**COX15 (Cytochrome c oxidase assembly homolog COX15) in Sus scrofa**

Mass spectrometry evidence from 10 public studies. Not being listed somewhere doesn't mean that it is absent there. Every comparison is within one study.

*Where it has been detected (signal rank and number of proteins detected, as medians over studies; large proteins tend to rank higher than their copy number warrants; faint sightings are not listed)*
- anterior pituitary cells [rank 1200 of 6400 (1 study)]
- heart left ventricle [rank 920 of 3500 (1 study)]
- kidney [rank 1600 of 3300 (1 study)]
- granulosa cells [rank 1600 of 3100 (1 study)]
- cecum [rank 1900 of 3500 (1 study)]
- heart [rank 1600 of 2400 (1 study)]
- proximal colon [rank 2000 of 3500 (1 study)]
- pancreatic ductal organoids [rank 3400 of 8300 (1 study)]
- longissimus dorsi muscle [rank 2900 of 5100 (1 study)]
- right ventricle [rank 3200 of 5000 (1 study)]
- left ventricle [rank 3400 of 5000 (1 study)]
- liver [rank 3600 of 5600 (1 study)]
- right atrium [rank 3600 of 5200 (1 study)]

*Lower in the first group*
- 6 months vs 0 months old, large-body Lijiang pigs — longissimus dorsi muscle of large-body Lijiang pigs — 2.2× (n=3)